# Testis expressed 54 (Tex54), Rattus norvegicus

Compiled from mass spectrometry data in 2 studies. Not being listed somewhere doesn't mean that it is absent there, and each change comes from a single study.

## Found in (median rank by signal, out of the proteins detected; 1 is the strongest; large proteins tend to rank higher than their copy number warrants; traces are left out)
INS-1E cells; no. 4400 of 10000 (1 study)

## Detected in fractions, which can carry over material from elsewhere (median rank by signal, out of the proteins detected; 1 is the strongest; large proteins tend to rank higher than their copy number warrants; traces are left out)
INS-1E cells, membranes; no. 2500 of 9300 (1 study)

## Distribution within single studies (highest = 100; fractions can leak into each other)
fractions of INS-1E cells: membranes 100, nucleus 64, whole 44, cytoplasm 12

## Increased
morphine (10 mg/kg daily, 10 days) vs saline control [liver microsomal fraction of adult male Wistar rats]: 1.8-fold (n=3)

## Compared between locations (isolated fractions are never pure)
cytoplasm vs total lysate [Rattus norvegicus INS-1E cells]: 4.7-fold lower (n=3)
membrane fraction vs total lysate [Rattus norvegicus INS-1E cells]: 1.9-fold higher (n=3)